Proteins of cultured Plasmodium falciparum trophozoites and schizonts carrying an intact floxed prenol kinase gene

Blood-stage Plasmodium falciparum parasites were grown in human red blood cells, synchronised, and harvested at the trophozoite–schizont stage. Saponin lysis removed the host cell membrane before whole-parasite protein was measured. These parasites carry a loxP-flanked copy of the gene for prenol kinase (PolK), an enzyme that phosphorylates farnesol and geranylgeraniol taken up from the host so they can feed isoprenoid synthesis alongside the MEP pathway. This is the control line, treated only with the DMSO vehicle and so still expressing PolK; excision in the companion line is triggered by rapamycin.

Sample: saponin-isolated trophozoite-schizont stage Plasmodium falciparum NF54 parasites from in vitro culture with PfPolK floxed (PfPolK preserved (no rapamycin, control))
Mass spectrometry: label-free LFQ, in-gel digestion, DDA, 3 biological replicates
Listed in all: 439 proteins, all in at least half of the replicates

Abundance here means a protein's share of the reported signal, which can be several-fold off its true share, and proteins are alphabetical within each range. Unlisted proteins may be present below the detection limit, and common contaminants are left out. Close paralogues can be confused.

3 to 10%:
gene,name
BIP,Endoplasmic reticulum chaperone BIP
PF3D7_0708400,heat shock protein 90
PF3D7_0818900,Heat shock 70 kDa protein
PF3D7_1357100,elongation factor 1-alpha
PF3D7_1462800,glyceraldehyde-3-phosphate dehydrogenase

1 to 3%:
gene,protein name
ACT1,Actin-1
ENO,Enolase
MSP1,Merozoite surface protein 1
OAT,Ornithine aminotransferase
PF3D7_0610400,histone H3
PF3D7_0827900,protein disulfide-isomerase
PF3D7_0922200,S-adenosylmethionine synthetase
PF3D7_1105000,histone H4
PF3D7_1105100,histone H2B
PF3D7_1222300,"endoplasmin, putative"
PF3D7_1324900,L-lactate dehydrogenase
PF3D7_1410400,rhoptry-associated protein 1
PF3D7_1456800,"V-type H(+)-translocating pyrophosphatase, putative"
PGK,Phosphoglycerate kinase
PMT,Phosphoethanolamine N-methyltransferase

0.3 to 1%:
gene,description
14-3-3I,14-3-3 protein I
ATP4,P-type sodium-transporting ATPase4
HT1,Hexose transporter 1
M1AAP,Aminopeptidase N
NT1,Nucleoside transporter 1
PF3D7_0102200,ring-infected erythrocyte surface antigen
PF3D7_0307200,"60S ribosomal protein L7, putative"
PF3D7_0317600,"40S ribosomal protein S11, putative"
PF3D7_0422400,40S ribosomal protein S19
PF3D7_0501600,rhoptry-associated protein 2
PF3D7_0507100,60S ribosomal protein L4
PF3D7_0516200,40S ribosomal protein S11
PF3D7_0523000,Multidrug resistance protein 1
PF3D7_0524000,karyopherin beta
PF3D7_0626800,pyruvate kinase
PF3D7_0708800,heat shock protein 110
PF3D7_0714000,histone H2B variant
PF3D7_1010300,"succinate dehydrogenase subunit 4, putative"
PF3D7_1011800,PRE-binding protein
PF3D7_1015600,heat shock protein 60
PF3D7_1037300,"ADP,ATP carrier protein 1"
PF3D7_1038000,antigen UB05
PF3D7_1116800,heat shock protein 101
PF3D7_1117700,GTP-binding nuclear protein Ran
PF3D7_1130200,60S ribosomal protein P0
PF3D7_1134000,heat shock protein 70
PF3D7_1237700,"conserved protein, unknown function"
PF3D7_1338300,"elongation factor 1-gamma, putative"
PF3D7_1352500,"thioredoxin-related protein, putative"
PF3D7_1444800,fructose-bisphosphate aldolase
PF3D7_1451100,elongation factor 2
PF3D7_1465900,40S ribosomal protein S3
PF3D7_1468700,eukaryotic initiation factor 4A
PF3D7_1471100,exported protein 2
RhopH2,High molecular weight rhoptry protein 2

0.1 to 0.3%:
symbol,name
ADA,Adenosine deaminase
ALBA1,DNA/RNA-binding protein ALBA1
ALBA3,Endonuclease ALBA3
ALBA4,DNA/RNA-binding protein ALBA4
APP,Aminopeptidase P
AQP,Aquaglyceroporin
CLAG3.1,Cytoadherence-linked asexual protein 3.1
GAP50,Glideosome-associated protein 50
INO1,Inositol-3-phosphate synthase 1
LAP,Leucine aminopeptidase
P113,Surface protein P113
pdx1,Pyridoxal 5'-phosphate synthase subunit Pdx1
PF10_0084,Tubulin beta chain
PF3D7_0106300,calcium-transporting ATPase
PF3D7_0202000,knob-associated histidine-rich protein
PF3D7_0214000,T-complex protein 1 subunit theta
PF3D7_0217800,40S ribosomal protein S26
PF3D7_0222100,Pfmc-2TM Maurers cleft two transmembrane protein
PF3D7_0306800,T-complex protein 1 subunit beta
PF3D7_0316600,Formate-nitrite transporter
PF3D7_0316800,"40S ribosomal protein S15A, putative"
PF3D7_0320300,T-complex protein 1 subunit epsilon
PF3D7_0401800,"Plasmodium exported protein (PHISTb), unknown function"
PF3D7_0424600,Plasmodium exported protein (PHISTb)
PF3D7_0500800,mature parasite-infected erythrocyte surface antigen
PF3D7_0501000,"Plasmodium exported protein, unknown function"
PF3D7_0501300,skeleton-binding protein 1
PF3D7_0501500,rhoptry-associated protein 3
PF3D7_0516900,60S ribosomal protein L2
PF3D7_0517000,"60S ribosomal protein L12, putative"
PF3D7_0517400,"FACT complex subunit SPT16, putative"
PF3D7_0520000,"40S ribosomal protein S9, putative"
PF3D7_0525100,acyl-CoA synthetase
PF3D7_0532100,early transcribed membrane protein 5
PF3D7_0608700,T-complex protein 1 subunit zeta
PF3D7_0619400,"cell division cycle protein 48 homologue, putative"
PF3D7_0624000,hexokinase
PF3D7_0627500,protein DJ-1
PF3D7_0628300,"choline/ethanolaminephosphotransferase, putative"
PF3D7_0702400,small exported membrane protein 1
PF3D7_0709000,chloroquine resistance transporter
PF3D7_0719600,"60S ribosomal protein L11a, putative"
PF3D7_0721600,"40S ribosomal protein S5, putative"
PF3D7_0722400,"Obg-like ATPase 1, putative"
PF3D7_0807300,ras-related protein Rab-18
PF3D7_0812400,karyopherin alpha
PF3D7_0813300,"NPL domain-containing protein, putative"
PF3D7_0813900,"40S ribosomal protein S16, putative"
PF3D7_0814000,"60S ribosomal protein L13-2, putative"
PF3D7_0817700,rhoptry neck protein 5
PF3D7_0819600,"ubiquitin-like protein, putative"
PF3D7_0823800,"DnaJ protein, putative"
PF3D7_0826700,receptor for activated c kinase
PF3D7_0903200,ras-related protein RAB7
PF3D7_0903700,alpha tubulin 1
PF3D7_0905900,"coatomer subunit beta, putative"
PF3D7_0913200,elongation factor 1-beta
PF3D7_0914700,"major facilitator superfamily-related transporter, putative"
PF3D7_0915400,ATP-dependent 6-phosphofructokinase
PF3D7_0925900,lipocalin
PF3D7_0935800,cytoadherence linked asexual protein 9
PF3D7_1004000,"60S ribosomal protein L13, putative"
PF3D7_1012400,hypoxanthine-guanine phosphoribosyltransferase
PF3D7_1027800,60S ribosomal protein L3
PF3D7_1034900,methionine--tRNA ligase
PF3D7_1104400,thioredoxin-like mero protein
PF3D7_1105400,"40S ribosomal protein S4, putative"
PF3D7_1108700,heat shock protein J2
PF3D7_1117300,"conserved protein, unknown function"
PF3D7_1118200,"heat shock protein 90, putative"
PF3D7_1120100,"phosphoglycerate mutase, putative"
PF3D7_1121600,exported protein 1
PF3D7_1129000,spermidine synthase
PF3D7_1129100,parasitophorous vacuolar protein 1
PF3D7_1149000,"antigen 332, DBL-like protein"
PF3D7_1149200,ring-infected erythrocyte surface antigen
PF3D7_1203700,nucleosome assembly protein
PF3D7_1206200,"eukaryotic translation initiation factor 3 subunit C, putative"
PF3D7_1212700,"eukaryotic translation initiation factor 3 subunit A, putative"
PF3D7_1224300,"polyadenylate-binding protein 1, putative"
PF3D7_1229400,macrophage migration inhibitory factor
PF3D7_1229500,T-complex protein 1 subunit gamma
PF3D7_1232100,60 kDa chaperonin
PF3D7_1238800,acyl-CoA synthetase
PF3D7_1252100,rhoptry neck protein 3
PF3D7_1302800,"40S ribosomal protein S7, putative"
PF3D7_1309100,"60S ribosomal protein L24, putative"
PF3D7_1320600,ras-related protein Rab-11A
PF3D7_1325100,phosphoribosylpyrophosphate synthetase
PF3D7_1331800,"60S ribosomal protein L23, putative"
PF3D7_1341200,"60S ribosomal protein L18, putative"
PF3D7_1341300,"60S ribosomal protein L18-2, putative"
PF3D7_1342000,40S ribosomal protein S6
PF3D7_1344200,endoplasmic reticulum chaperone GRP170
PF3D7_1344800,aspartate carbamoyltransferase
PF3D7_1346100,protein transport protein SEC61 subunit alpha
PF3D7_1349200,glutamate--tRNA ligase
PF3D7_1357800,T-complex protein 1 subunit delta
PF3D7_1358700,"YOP1-like protein, putative"
PF3D7_1358800,40S ribosomal protein S15
PF3D7_1370300,membrane associated histidine-rich protein 1
PF3D7_1406800,glideosome associated protein with multiple membrane spans 3
PF3D7_1407900,plasmepsin I
PF3D7_1408600,"40S ribosomal protein S8e, putative"
PF3D7_1410600,"eukaryotic translation initiation factor 2 subunit gamma, putative"
PF3D7_1424100,"60S ribosomal protein L5, putative"
PF3D7_1424400,"60S ribosomal protein L7-3, putative"
PF3D7_1426000,60S ribosomal protein L21
PF3D7_1428300,"proliferation-associated protein 2g4, putative"
PF3D7_1431700,"60S ribosomal protein L14, putative"
PF3D7_1434300,Hsp70/Hsp90 organizing protein
PF3D7_1437900,"HSP40, subfamily A"
PF3D7_1439900,triosephosphate isomerase
PF3D7_1447000,40S ribosomal protein S5
PF3D7_1457000,signal peptide peptidase
PF3D7_1460700,60S ribosomal protein L27
PFE1050w,Adenosylhomocysteinase
PMIII,Plasmepsin III
PMIV,Plasmepsin IV
PNP,Purine nucleoside phosphorylase
RhopH3,High molecular weight rhoptry protein 3
RPS2,Small ribosomal subunit protein uS2
RPS3A,Small ribosomal subunit protein eS1
SHMT,Serine hydroxymethyltransferase

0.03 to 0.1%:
symbol,protein
ACT2,Actin-2
AK1,Adenylate kinase 1
ALBA2,DNA/RNA-binding protein ALBA2
CBP2,CX3CL1-binding protein 2
CK1,Casein kinase I
FKBP35,Peptidyl-prolyl cis-trans isomerase FKBP35
GGI.R1,Glucose-6-phosphate isomerase
GluPho,Bifunctional glucose-6-phosphate 1-dehydrogenase/6-phosphogluconolactonase
GMPS,GMP synthase [glutamine-hydrolyzing]
MAL3P3.6,T-complex protein 1 subunit eta
MSP2,Merozoite surface protein 2
PCNA1,Proliferating cell nuclear antigen 1
PF14_0257,Acidic leucine-rich nuclear phosphoprotein 32-related protein
PF3D7_0102900,aspartate--tRNA ligase
PF3D7_0103200,nucleoside transporter 4
PF3D7_0103900,parasite-infected erythrocyte surface protein
PF3D7_0104200,StAR-related lipid transfer protein
PF3D7_0205900,"26S proteasome regulatory subunit RPN1, putative"
PF3D7_0209800,ATP-dependent RNA helicase UAP56
PF3D7_0212300,"eukaryotic peptide chain release factor subunit 1, putative"
PF3D7_0213100,protein SIS1
PF3D7_0415900,"60S ribosomal protein L15, putative"
PF3D7_0416800,small GTP-binding protein sar1
PF3D7_0418200,"eukaryotic translation initiation factor 3 subunit M, putative"
PF3D7_0501200,parasite-infected erythrocyte surface protein
PF3D7_0512600,ras-related protein Rab-1B
PF3D7_0517700,"eukaryotic translation initiation factor 3 subunit B, putative"
PF3D7_0519400,40S ribosomal protein S24
PF3D7_0525800,inner membrane complex protein 1g
PF3D7_0527500,Hsc70-interacting protein
PF3D7_0528200,"eukaryotic translation initiation factor 3 subunit E, putative"
PF3D7_0601900,"conserved Plasmodium protein, unknown function"
PF3D7_0605100,"KH domain-containing protein, putative"
PF3D7_0607000,"translation initiation factor IF-2, putative"
PF3D7_0612100,"eukaryotic translation initiation factor 3 subunit L, putative"
PF3D7_0614300,"major facilitator superfamily-related transporter, putative"
PF3D7_0614500,60S ribosomal protein L19
PF3D7_0617200,"BFR1 domain-containing protein, putative"
PF3D7_0618000,"conserved Plasmodium membrane protein, unknown function"
PF3D7_0618300,"60S ribosomal protein L27a, putative"
PF3D7_0621800,"nascent polypeptide-associated complex subunit alpha, putative"
PF3D7_0627700,transportin
PF3D7_0627800,acetyl-CoA synthetase
PF3D7_0703500,erythrocyte membrane-associated antigen
PF3D7_0706000,"importin-7, putative"
PF3D7_0710600,60S ribosomal protein L34
PF3D7_0716800,"eukaryotic translation initiation factor 3 subunit I, putative"
PF3D7_0721100,"conserved protein, unknown function"
PF3D7_0806800,"V-type proton ATPase subunit a, putative"
PF3D7_0811200,"ER membrane protein complex subunit 1, putative"
PF3D7_0813400,"conserved protein, unknown function"
PF3D7_0816600,chaperone protein ClpB1
PF3D7_0821000,"conserved Plasmodium protein, unknown function"
PF3D7_0821700,"60S ribosomal protein L22, putative"
PF3D7_0823200,"RNA-binding protein, putative"
PF3D7_0824400,nucleoside transporter 2
PF3D7_0903900,60S ribosomal protein L32
PF3D7_0904800,"replication protein A1, small fragment"
PF3D7_0912400,"alkaline phosphatase, putative"
PF3D7_0916700,"RNA-binding protein musashi, putative"
PF3D7_0918300,"eukaryotic translation initiation factor 3 subunit F, putative"
PF3D7_0919000,nucleosome assembly protein
PF3D7_0919100,"DnaJ protein, putative"
PF3D7_0920800,inosine-5-monophosphate dehydrogenase
PF3D7_0923900,"polyadenylate-binding protein 2, putative"
PF3D7_0935900,ring-exported protein 1
PF3D7_0936000,ring-exported protein 2
PF3D7_1007900,"eukaryotic translation initiation factor 3 subunit D, putative"
PF3D7_1012900,autophagy-related protein 18
PF3D7_1013300,"conserved Plasmodium protein, unknown function"
PF3D7_1015200,cysteine--tRNA ligase
PF3D7_1017900,"26S proteasome regulatory subunit p55, putative"
PF3D7_1019400,"60S ribosomal protein L30e, putative"
PF3D7_1022400,serine/arginine-rich splicing factor 4
PF3D7_1027300,peroxiredoxin
PF3D7_1033200,early transcribed membrane protein 10.2
PF3D7_1033400,haloacid dehalogenase-like hydrolase
PF3D7_1108400,"casein kinase 2, alpha subunit"
PF3D7_1109900,60S ribosomal protein L36
PF3D7_1118300,"insulinase, putative"
PF3D7_1123500,golgi protein 2
PF3D7_1124600,ethanolamine kinase
PF3D7_1126000,threonine--tRNA ligase
PF3D7_1126200,"40S ribosomal protein S18, putative"
PF3D7_1127000,"protein phosphatase, putative"
PF3D7_1129200,"26S proteasome regulatory subunit RPN7, putative"
PF3D7_1132200,T-complex protein 1 subunit alpha
PF3D7_1134100,"protein disulfide-isomerase, putative"
PF3D7_1136300,tudor staphylococcal nuclease
PF3D7_1137300,"CLPTM1 domain-containing protein, putative"
PF3D7_1142500,60S ribosomal protein L28
PF3D7_1142600,"60S ribosomal protein L35ae, putative"
PF3D7_1144900,ras-related protein Rab-6
PF3D7_1145400,dynamin-like protein
PF3D7_1212500,glycerol-3-phosphate 1-O-acyltransferase
PF3D7_1216200,glycerol-3-phosphate dehydrogenase
PF3D7_1218500,"dynamin-like protein, putative"
PF3D7_1219100,"clathrin heavy chain, putative"
PF3D7_1223100,cAMP-dependent protein kinase regulatory subunit
PF3D7_1225800,ubiquitin-activating enzyme E1
PF3D7_1226300,"haloacid dehalogenase-like hydrolase, putative"
PF3D7_1242700,"40S ribosomal protein S17, putative"
PF3D7_1246800,"signal recognition particle receptor subunit beta, putative"
PF3D7_1306200,"conserved protein, unknown function"
PF3D7_1306400,"26S protease regulatory subunit 10B, putative"
PF3D7_1308200,carbamoyl phosphate synthetase
PF3D7_1317800,40S ribosomal protein S19
PF3D7_1318800,"translocation protein SEC63, putative"
PF3D7_1323400,60S ribosomal protein L23
PF3D7_1330400,"ER lumen protein retaining receptor 1, putative"
PF3D7_1330800,"RNA-binding protein, putative"
PF3D7_1338100,"26S proteasome regulatory subunit RPN3, putative"
PF3D7_1338200,"60S ribosomal protein L6, putative"
PF3D7_1342400,casein kinase II beta chain
PF3D7_1343700,kelch protein K13
PF3D7_1350100,lysine--tRNA ligase
PF3D7_1351400,"60S ribosomal protein L17, putative"
PF3D7_1353200,membrane associated histidine-rich protein 2
PF3D7_1359400,CUGBP Elav-like family member 1
PF3D7_1360900,"RNA-binding protein, putative"
PF3D7_1361800,glideosome-associated connector
PF3D7_1368100,"26S proteasome regulatory subunit RPN11, putative"
PF3D7_1402300,26S proteasome regulatory subunit RPN6
PF3D7_1409400,"conserved protein, unknown function"
PF3D7_1410700,"conserved protein, unknown function"
PF3D7_1416500,NADP-specific glutamate dehydrogenase
PF3D7_1417800,DNA replication licensing factor MCM2
PF3D7_1419700,"eukaryotic translation initiation factor 3 subunit H, putative"
PF3D7_1421200,40S ribosomal protein S25
PF3D7_1426100,"transcription factor BTF3, putative"
PF3D7_1429800,"coatomer subunit beta, putative"
PF3D7_1432100,voltage-dependent anion-selective channel protein
PF3D7_1437200,"ribonucleoside-diphosphate reductase large subunit, putative"
PF3D7_1438900,thioredoxin peroxidase 1
PF3D7_1441200,"60S ribosomal protein L1, putative"
PF3D7_1441400,"FACT complex subunit SSRP1, putative"
PF3D7_1442300,tRNA import protein tRIP
PF3D7_1444300,"1-acyl-sn-glycerol-3-phosphate acyltransferase, putative"
PF3D7_1445900,ATP-dependent RNA helicase DDX17
PF3D7_1447900,multidrug resistance protein 2
PF3D7_1451800,sortilin
PF3D7_1452000,rhoptry neck protein 2
PF3D7_1454700,"6-phosphogluconate dehydrogenase, decarboxylating"
PF3D7_1459400,"conserved protein, unknown function"
PF3D7_1460600,inner membrane complex sub-compartment protein 3
PF3D7_1462300,"GTP-binding protein, putative"
PF3D7_1466300,"26S proteasome regulatory subunit RPN2, putative"
PF3D7_1474600,"vacuole membrane protein 1, putative"
PF3D7_1474800,"proteasome subunit alpha type-1, putative"
PF92,Merozoite surface protein P92
PMII,Plasmepsin II
SEY1,Protein SEY1 homolog
SPC25,Signal peptidase complex subunit 2
vapA,V-type proton ATPase catalytic subunit A
VAPB,V-type proton ATPase subunit B

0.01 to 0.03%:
gene name,name
CBP1,CX3CL1-binding protein 1
CDPK1,Calcium-dependent protein kinase 1
eIF2alpha,Eukaryotic translation initiation factor 2 subunit 1
FLN,Falcilysin
PF3D7_0106100,"V-type proton ATPase subunit C, putative"
PF3D7_0108000,"proteasome subunit beta type-3, putative"
PF3D7_0208800,"protein P22, putative"
PF3D7_0211800,asparagine--tRNA ligase
PF3D7_0214100,protein transport protein SEC31
PF3D7_0217100,"ATP synthase subunit alpha, mitochondrial"
PF3D7_0218000,"replication factor C subunit 2, putative"
PF3D7_0219600,replication factor C subunit 1
PF3D7_0220000,liver stage antigen 3
PF3D7_0302900,"exportin-1, putative"
PF3D7_0304200,EH domain-containing protein
PF3D7_0312300,"26S proteasome regulatory subunit RPN12, putative"
PF3D7_0312800,"60S ribosomal protein L26, putative"
PF3D7_0315100,eukaryotic translation initiation factor 4E
PF3D7_0317000,"proteasome subunit alpha type-3, putative"
PF3D7_0320800,ATP-dependent RNA helicase DDX6
PF3D7_0405400,"pre-mRNA-processing-splicing factor 8, putative"
PF3D7_0419600,"ran-specific GTPase-activating protein 1, putative"
PF3D7_0422100,"transmembrane emp24 domain-containing protein, putative"
PF3D7_0503800,60S ribosomal protein L31
PF3D7_0513600,"deoxyribodipyrimidine photo-lyase, putative"
PF3D7_0606700,"coatomer alpha subunit, putative"
PF3D7_0606800,VFT protein
PF3D7_0608500,"proteasome subunit alpha type-2, putative"
PF3D7_0610800,transketolase
PF3D7_0616800,malate:quinone oxidoreductase
PF3D7_0619500,acyl-CoA synthetase
PF3D7_0622800,"leucine--tRNA ligase, putative"
PF3D7_0624600,ISWI chromatin-remodeling complex ATPase
PF3D7_0626700,ATPase
PF3D7_0717700,"serine--tRNA ligase, putative"
PF3D7_0727400,"proteasome subunit alpha type-5, putative"
PF3D7_0727800,"cation transporting ATPase, putative"
PF3D7_0801800,"mannose-6-phosphate isomerase, putative"
PF3D7_0802000,"glutamate dehydrogenase, putative"
PF3D7_0803800,proteasome subunit beta type-4
PF3D7_0807500,"proteasome subunit alpha type-6, putative"
PF3D7_0810600,"ATP-dependent RNA helicase DBP1, putative"
PF3D7_0831700,Heat shock 70 kDa protein PPF203
PF3D7_0903400,"ATP-dependent RNA helicase DDX60, putative"
PF3D7_0910100,"exportin-7, putative"
PF3D7_0918900,gamma-glutamylcysteine synthetase
PF3D7_0922600,glutamine synthetase
PF3D7_0932800,"importin alpha re-exporter, putative"
PF3D7_0934500,"V-type proton ATPase subunit E, putative"
PF3D7_1006800,G-strand-binding protein 2
PF3D7_1016400,"serine/threonine protein kinase, FIKK family"
PF3D7_1023900,"chromodomain-helicase-DNA-binding protein 1 homolog, putative"
PF3D7_1024800,exported protein 3
PF3D7_1036900,"conserved Plasmodium protein, unknown function"
PF3D7_1104100,"syntaxin, Qa-SNARE family"
PF3D7_1104200,chromatin remodeling protein
PF3D7_1107300,"polyadenylate-binding protein-interacting protein 1, putative"
PF3D7_1116000,rhoptry neck protein 4
PF3D7_1118500,"nucleolar protein 56, putative"
PF3D7_1123400,"eukaryotic peptide chain release factor GTP-binding subunit, putative"
PF3D7_1130400,"26S protease regulatory subunit 6A, putative"
PF3D7_1132300,"nucleic acid binding protein, putative"
PF3D7_1145100,"coatomer subunit gamma, putative"
PF3D7_1149400,"Plasmodium exported protein, unknown function"
PF3D7_1200700,acyl-CoA synthetase
PF3D7_1238100,"calcyclin binding protein, putative"
PF3D7_1239700,ATP-dependent zinc metalloprotease FTSH 1
PF3D7_1242800,rab specific GDP dissociation inhibitor
PF3D7_1249100,"THUMP domain-containing protein, putative"
PF3D7_1303200,"SNARE protein, putative"
PF3D7_1312900,Asparagine-rich protein
PF3D7_1330600,"elongation factor Tu, putative"
PF3D7_1331700,"glutamine--tRNA ligase, putative"
PF3D7_1332900,"isoleucine--tRNA ligase, putative"
PF3D7_1334200,"chaperone binding protein, putative"
PF3D7_1353900,"proteasome subunit alpha type-7, putative"
PF3D7_1361100,protein transport protein Sec24A
PF3D7_1366500,nucleoside diphosphate kinase
PF3D7_1367700,alanine--tRNA ligase
PF3D7_1368200,"ABC transporter E family member 1, putative"
PF3D7_1420400,glycine--tRNA ligase
PF3D7_1423700,"conserved Plasmodium protein, unknown function"
PF3D7_1435400,"ER membrane protein complex subunit 4, putative"
PF3D7_1439800,"vesicle-associated membrane protein, putative"
PF3D7_1445100,"histidine--tRNA ligase, putative"
PF3D7_1457300,"MA3 domain-containing protein, putative"
PF3D7_1459000,ATP-dependent RNA helicase DBP5
PF3D7_1461900,"valine--tRNA ligase, putative"
PF3D7_1464600,"serine/threonine protein phosphatase UIS2, putative"
PF3D7_1464700,"ATP synthase (C/AC39) subunit, putative"
PFE0165w,Cofilin/actin-depolymerizing factor homolog 1
PFE1445c,T-cell immunomodulatory protein homolog
proRS,Proline--tRNA ligase

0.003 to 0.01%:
gene,protein name
PF3D7_0711500,"regulator of chromosome condensation, putative"
PF3D7_0731600,acyl-CoA synthetase
PF3D7_0807900,tyrosine--tRNA ligase
PF3D7_0811600,"protein MAP1, putative"
PF3D7_1106000,RuvB-like helicase 2
PF3D7_1113700,glyoxalase I
PF3D7_1218600,arginine--tRNA ligase
PF3D7_1223400,"phospholipid-transporting ATPase, putative"
PF3D7_1244100,"N-alpha-acetyltransferase 15, NatA auxiliary subunit, putative"
PF3D7_1427500,"DNA mismatch repair protein MSH2, putative"
PF3D7_1438600,Golgi to ER traffic protein 4
RTCB,RNA-splicing ligase RtcB homolog

Chaperones (HSP70, HSP90, BiP) and elongation factor 1-alpha top the list, with glycolytic enzymes such as glyceraldehyde-3-phosphate dehydrogenase, phosphoglycerate kinase, enolase, lactate dehydrogenase and aldolase also ranking high, as expected for a parasite that relies on glycolysis for energy. Merozoite surface protein 1, the rhoptry-associated proteins and RhopH2 reflect schizonts building invasion machinery for the next cycle. Values are each protein's share of the total measured intensity, not absolute amounts. Coverage is shallow, a few hundred proteins, so low-abundance enzymes such as those of isoprenoid metabolism may escape detection.